Title: Proteins in laser-microdissected cortical parenchyma from non-demented human brain (rows 1–284 of 568)

Brain tissue lying next to microdissected vessels was cut by laser microdissection from formalin-fixed, paraffin-embedded cortical sections of non-demented human donors and analysed by label-free DIA-PASEF mass spectrometry. This parenchyma is made up of neurons, glia and myelinated fibres.

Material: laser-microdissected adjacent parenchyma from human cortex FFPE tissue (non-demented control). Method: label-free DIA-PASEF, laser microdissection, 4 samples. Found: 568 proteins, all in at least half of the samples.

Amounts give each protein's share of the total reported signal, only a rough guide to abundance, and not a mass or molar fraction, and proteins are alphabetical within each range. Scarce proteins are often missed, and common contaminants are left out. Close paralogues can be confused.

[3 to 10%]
Gene name,Description
MBP,Myelin basic protein
TUBB,Tubulin beta chain

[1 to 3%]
Gene name,Description
ACTB/ACTG1,"Actin, cytoplasmic 1"
ATP5F1B,"ATP synthase F(1) complex subunit beta, mitochondrial"
CNP,"2',3'-cyclic-nucleotide 3'-phosphodiesterase"
DPYSL2,Dihydropyrimidinase-related protein 2
GAPDH,Glyceraldehyde-3-phosphate dehydrogenase
GFAP,Glial fibrillary acidic protein
INA,Alpha-internexin
NEFL,Neurofilament light polypeptide
NEFM,Neurofilament medium polypeptide
TUBA1A,Tubulin alpha-1A chain
TUBA4A,Tubulin alpha-4A chain
TUBB2A,Tubulin beta-2A chain
TUBB4A,Tubulin beta-4A chain
UBB/UBC/RPS27A/…,Polyubiquitin-B

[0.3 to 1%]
Gene,Protein name
ALB,Albumin
ALDOA,Fructose-bisphosphate aldolase A
ALDOC,Fructose-bisphosphate aldolase C
ATP1A1,Sodium/potassium-transporting ATPase subunit alpha-1
ATP1B1,Sodium/potassium-transporting ATPase subunit beta-1
ATP5F1A,"ATP synthase F(1) complex subunit alpha, mitochondrial"
ATP6V1H,V-type proton ATPase subunit H
CAMK2A,Calcium/calmodulin-dependent protein kinase type II subunit alpha
CBR1,Carbonyl reductase [NADPH] 1
CKB,Creatine kinase B-type
CKMT1A,"Creatine kinase U-type, mitochondrial"
CLTC,Clathrin heavy chain 1
CRYAB,Alpha-crystallin B chain
EEF1A2,Elongation factor 1-alpha 2
ENO1,Alpha-enolase
FTH1,Ferritin heavy chain
GNAO1,Guanine nucleotide-binding protein G(o) subunit alpha
H2AC4/H2AC25/H2AC6,Histone H2A type 1-B/E
H2BC11/H2BC17/H2BC3/…,Histone H2B type 1-J
H3-7,Histone H3-7
H4C1,Histone H4
HBA1,Hemoglobin subunit alpha
HBB,Hemoglobin subunit beta
HSPA8,Heat shock cognate 71 kDa protein
MDH2,"Malate dehydrogenase, mitochondrial"
MOG,Myelin-oligodendrocyte glycoprotein
NEFH,Neurofilament heavy polypeptide
NFASC,Neurofascin
PKM,Pyruvate kinase PKM
PLP1,Myelin proteolipid protein
PRDX1,Peroxiredoxin-1
PRDX2,Peroxiredoxin-2
SPTBN1,"Spectrin beta chain, non-erythrocytic 1"
STX1B,Syntaxin-1B
STXBP1,Syntaxin-binding protein 1
SYN1,Synapsin-1
THY1,Thy-1 membrane glycoprotein
TNR,Tenascin-R
TPI1,Triosephosphate isomerase
TPM1,Tropomyosin alpha-1 chain
TRAP1,"Heat shock protein 75 kDa, mitochondrial"
TUBB3,Tubulin beta-3 chain
TUBB4B,Tubulin beta-4B chain
YWHAE,14-3-3 protein epsilon
YWHAG,14-3-3 protein gamma

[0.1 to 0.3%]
Symbol,Protein name
ACO2,"Aconitate hydratase, mitochondrial"
ACTN4,Alpha-actinin-4
AHCYL1,S-adenosylhomocysteine hydrolase-like protein 1
ANXA6,Annexin A6
AP2B1,AP-2 complex subunit beta
ATP1A2,Sodium/potassium-transporting ATPase subunit alpha-2
ATP1A3,Sodium/potassium-transporting ATPase subunit alpha-3
ATP2B2,Plasma membrane calcium-transporting ATPase 2
ATP5F1D,"ATP synthase F(1) complex subunit delta, mitochondrial"
ATP5PB,"ATP synthase peripheral stalk subunit b, mitochondrial"
ATP6V0A1,V-type proton ATPase 116 kDa subunit a 1
ATP6V1A,V-type proton ATPase catalytic subunit A
ATP6V1B2,"V-type proton ATPase subunit B, brain isoform"
ATP6V1E1,V-type proton ATPase subunit E 1
BCAN,Brevican core protein
CNTN1,Contactin-1
COX4I1,"Cytochrome c oxidase subunit 4 isoform 1, mitochondrial"
CS,"Citrate synthase, mitochondrial"
CSTB,Cystatin-B
CYC1,"Cytochrome c1, heme protein, mitochondrial"
DCTN1,Dynactin subunit 1
DDAH1,"N(G),N(G)-dimethylarginine dimethylaminohydrolase 1"
DNM1,Dynamin-1
DSP,Desmoplakin
DYNC1H1,Cytoplasmic dynein 1 heavy chain 1
EIF4A2,Eukaryotic initiation factor 4A-II
ENO2,Gamma-enolase
EPB41L3,Band 4.1-like protein 3
FTL,Ferritin light chain
GDI1,Rab GDP dissociation inhibitor alpha
GLUD1,"Glutamate dehydrogenase 1, mitochondrial"
GLUL,Glutamine synthetase
GNAI2,Guanine nucleotide-binding protein G(i) subunit alpha-2
GNB1,Guanine nucleotide-binding protein G(I)/G(S)/G(T) subunit beta-1
GOT1,"Aspartate aminotransferase, cytoplasmic"
GOT2,"Aspartate aminotransferase, mitochondrial"
GPI,Glucose-6-phosphate isomerase
H2AZ1/H2AZ2,Histone H2A.Z
HADHB,"Trifunctional enzyme subunit beta, mitochondrial"
HAPLN2,Hyaluronan and proteoglycan link protein 2
HK1,Hexokinase-1
HSP90AA1,Heat shock protein HSP 90-alpha
HSP90AB1,Heat shock protein HSP 90-beta
HSPA12A,Heat shock 70 kDa protein 12A
HSPA1A/HSPA1B,Heat shock 70 kDa protein 1A
HSPA9,"Stress-70 protein, mitochondrial"
HSPE1,"10 kDa heat shock protein, mitochondrial"
IGSF8,Immunoglobulin superfamily member 8
LDHB,L-lactate dehydrogenase B chain
MAG,Myelin-associated glycoprotein
MAP1B,Microtubule-associated protein 1B
MAPK1,Mitogen-activated protein kinase 1
MDH1,"Malate dehydrogenase, cytoplasmic"
MT-CO2,Cytochrome c oxidase subunit 2
NCAM1,Neural cell adhesion molecule 1
NDUFA13,NADH dehydrogenase [ubiquinone] 1 alpha subcomplex subunit 13
NDUFS1,"NADH-ubiquinone oxidoreductase 75 kDa subunit, mitochondrial"
NME1,Nucleoside diphosphate kinase A
NPEPPS,Puromycin-sensitive aminopeptidase
NSF,Vesicle-fusing ATPase
OMG,Oligodendrocyte-myelin glycoprotein
PGAM1,Phosphoglycerate mutase 1
PGK1,Phosphoglycerate kinase 1
PHB1,Prohibitin 1
PLEC,Plectin
PPIA,Peptidyl-prolyl cis-trans isomerase A
PPP3CA,Protein phosphatase 3 catalytic subunit alpha
PRDX3,"Thioredoxin-dependent peroxide reductase, mitochondrial"
PYGB,"Glycogen phosphorylase, brain form"
S100A8,Protein S100-A8
SIRPA,Tyrosine-protein phosphatase non-receptor type substrate 1
SIRT2,NAD-dependent protein deacetylase sirtuin-2
SLC1A3,Excitatory amino acid transporter 1
SLC25A4,ADP/ATP translocase 1
SNAP25,Synaptosomal-associated protein 25
SNCA,Alpha-synuclein
SOD2,"Superoxide dismutase [Mn], mitochondrial"
SPTAN1,"Spectrin alpha chain, non-erythrocytic 1"
STX1A,Syntaxin-1A
TKT,Transketolase
TPPP,Tubulin polymerization-promoting protein
TUFM,"Elongation factor Tu, mitochondrial"
UCHL1,Ubiquitin carboxyl-terminal hydrolase isozyme L1
UQCRC1,"Cytochrome b-c1 complex subunit 1, mitochondrial"
UQCRC2,"Cytochrome b-c1 complex subunit 2, mitochondrial"
VAMP2,Vesicle-associated membrane protein 2
VCAN,Versican core protein
VCP,Transitional endoplasmic reticulum ATPase
VDAC2,Non-selective voltage-gated ion channel VDAC2
VIM,Vimentin
YWHAZ,14-3-3 protein zeta/delta

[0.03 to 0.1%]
Gene name,Protein name
ABAT,"4-aminobutyrate aminotransferase, mitochondrial"
ADD1,Alpha-adducin
ALDH4A1,"Delta-1-pyrroline-5-carboxylate dehydrogenase, mitochondrial"
AMPH,Amphiphysin
ANK2,Ankyrin-2
ANXA2,Annexin A2
ANXA5,Annexin A5
AP2M1,AP-2 complex subunit mu
AP2S1,AP-2 complex subunit sigma
ARG1,Arginase-1
ATP2A2,Sarcoplasmic/endoplasmic reticulum calcium ATPase 2
ATP2B1,Plasma membrane calcium-transporting ATPase 1
ATP2B4,Plasma membrane calcium-transporting ATPase 4
ATP5ME,"ATP synthase F(0) complex subunit e, mitochondrial"
ATP5PO,"ATP synthase peripheral stalk subunit OSCP, mitochondrial"
ATP6V1D,V-type proton ATPase subunit D
BASP1,Brain acid soluble protein 1
BSG,Basigin
CA2,Carbonic anhydrase 2
CALM1/CALM2/CALM3,Calmodulin-1
CCT2,T-complex protein 1 subunit beta
CCT5,T-complex protein 1 subunit epsilon
CCT6A,T-complex protein 1 subunit zeta
CEND1,Cell cycle exit and neuronal differentiation protein 1
CFL1,Cofilin-1
CNDP2,Cytosolic non-specific dipeptidase
CNTNAP1,Contactin-associated protein 1
COX6C,Cytochrome c oxidase subunit 6C
CRMP1,Dihydropyrimidinase-related protein 1
CRYM,Ketimine reductase mu-crystallin
CTBP1,C-terminal-binding protein 1
CYCS,Cytochrome c
DCLK1,Serine/threonine-protein kinase DCLK1
DLG4,Disks large homolog 4
DLST,"Dihydrolipoyllysine-residue succinyltransferase component of 2-oxoglutarate dehydrogenase complex, mitochondrial"
DNM1L,Dynamin-1-like protein
EEF1G,Elongation factor 1-gamma
EHD2,EH domain-containing protein 2
ENPP6,Glycerophosphocholine cholinephosphodiesterase ENPP6
EPB41L1,Band 4.1-like protein 1
FABP3,"Fatty acid-binding protein, heart"
FABP5,Fatty acid-binding protein 5
FGA,Fibrinogen alpha chain
FSCN1,Fascin
GANAB,Neutral alpha-glucosidase AB
GDI2,Rab GDP dissociation inhibitor beta
GLS,"Glutaminase kidney isoform, mitochondrial"
GNAI1,Guanine nucleotide-binding protein G(i) subunit alpha-1
GNB2,Guanine nucleotide-binding protein G(I)/G(S)/G(T) subunit beta-2
GPM6A,Neuronal membrane glycoprotein M6-a
GSN,Gelsolin
GSTO1,Glutathione S-transferase omega-1
GSTP1,Glutathione S-transferase P
H1-4/H1-3/H1-2,Histone H1.4
HADHA,"Trifunctional enzyme subunit alpha, mitochondrial"
HNRNPA2B1,Heterogeneous nuclear ribonucleoproteins A2/B1
HNRNPH1/HNRNPH2,Heterogeneous nuclear ribonucleoprotein H
HSP90B1,Endoplasmin
HSPA2,Heat shock-related 70 kDa protein 2
HSPA5,Endoplasmic reticulum chaperone BiP
HSPD1,"60 kDa heat shock protein, mitochondrial"
IDH2,"Isocitrate dehydrogenase [NADP], mitochondrial"
IDH3A,"Isocitrate dehydrogenase [NAD] subunit alpha, mitochondrial"
IDH3B,"Isocitrate dehydrogenase [NAD] subunit beta, mitochondrial"
L1CAM,Neural cell adhesion molecule L1
LANCL1,Glutathione S-transferase LANCL1
LDHA,L-lactate dehydrogenase A chain
LMNA,Prelamin-A/C
MAOB,Amine oxidase [flavin-containing] B
MAP1A,Microtubule-associated protein 1A
MAPT,Microtubule-associated protein tau
MIF,Macrophage migration inhibitory factor
MTCH2,Mitochondrial carrier homolog 2
MYH9,Myosin-9
MYL6,Myosin light polypeptide 6
MYO5A,Unconventional myosin-Va
NDRG2,Protein NDRG2
NDUFS2,"NADH dehydrogenase [ubiquinone] iron-sulfur protein 2, mitochondrial"
NDUFS3,"NADH dehydrogenase [ubiquinone] iron-sulfur protein 3, mitochondrial"
NDUFV1,"NADH dehydrogenase [ubiquinone] flavoprotein 1, mitochondrial"
NNT,"NAD(P) transhydrogenase, mitochondrial"
PADI2,Protein-arginine deiminase type-2
PCMT1,Protein-L-isoaspartate(D-aspartate) O-methyltransferase
PDHA1,"Pyruvate dehydrogenase E1 component subunit alpha, somatic form, mitochondrial"
PDIA3,Protein disulfide-isomerase A3
PEA15,Astrocytic phosphoprotein PEA-15
PEBP1,Phosphatidylethanolamine-binding protein 1
PFKM,"ATP-dependent 6-phosphofructokinase, muscle type"
PFKP,"ATP-dependent 6-phosphofructokinase, platelet type"
PFN1,Profilin-1
PGD,"6-phosphogluconate dehydrogenase, decarboxylating"
PHB2,Prohibitin-2
PHGDH,D-3-phosphoglycerate dehydrogenase
PPP2R1A,Serine/threonine-protein phosphatase 2A 65 kDa regulatory subunit A alpha isoform
PRDX5,"Peroxiredoxin-5, mitochondrial"
PRDX6,Peroxiredoxin-6
PRKAR2B,cAMP-dependent protein kinase type II-beta regulatory subunit
PSMA1,Proteasome subunit alpha type-1
PTPN11,Tyrosine-protein phosphatase non-receptor type 11
PTPRZ1,Receptor-type tyrosine-protein phosphatase zeta
QDPR,Dihydropteridine reductase
RAB11A/RAB11B,Ras-related protein Rab-11A
RAB3A,Ras-related protein Rab-3A
RAC1/RAC3,Ras-related C3 botulinum toxin substrate 1
RTN4,Reticulon-4
S100A9,Protein S100-A9
S100B,Protein S100-B
SEPTIN2,Septin-2
SEPTIN3,Neuronal-specific septin-3
SEPTIN5,Septin-5
SEPTIN8,Septin-8
SFXN1,Sideroflexin-1
SH3GL2,Endophilin-A1
SH3GLB2,Endophilin-B2
SLC1A2,Excitatory amino acid transporter 2
SLC25A12,"Electrogenic aspartate/glutamate antiporter SLC25A12, mitochondrial"
SLC25A6,ADP/ATP translocase 3
SLC3A2,Amino acid transporter heavy chain SLC3A2
SNAP91,Clathrin coat assembly protein AP180
SNCB,Beta-synuclein
STMN1,Stathmin
SYN2,Synapsin-2
TALDO1,Transaldolase
TPM4,Tropomyosin alpha-4 chain
TUBA8,Tubulin alpha-8 chain
TXN,Thioredoxin
UBA1,Ubiquitin-like modifier-activating enzyme 1
UQCRFS1,"Cytochrome b-c1 complex subunit Rieske, mitochondrial"
UQCRQ,Cytochrome b-c1 complex subunit 8
VAMP1,Vesicle-associated membrane protein 1
VDAC1,Non-selective voltage-gated ion channel VDAC1
YWHAH,14-3-3 protein eta

Myelin basic protein tops the list, and other myelin components such as PLP1 and CNP are also high, pointing to a substantial content of myelinated axons. Neurofilaments, synaptic proteins (synapsin-1, STXBP1, syntaxin-1B) and the astrocyte marker GFAP are abundant. Hemoglobin is far lower here than in dissected vessels.